# NCU01328 (Transketolase) in Neurospora crassa

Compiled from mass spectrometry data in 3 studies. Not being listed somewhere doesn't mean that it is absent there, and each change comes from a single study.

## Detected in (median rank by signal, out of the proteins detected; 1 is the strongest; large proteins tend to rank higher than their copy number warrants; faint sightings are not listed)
mycelium [#17 of 3600 (1 study)]
conidia [#22 of 3600 (1 study)]
cultured cells [#32 of 3200 (2 studies, 32 to 33)]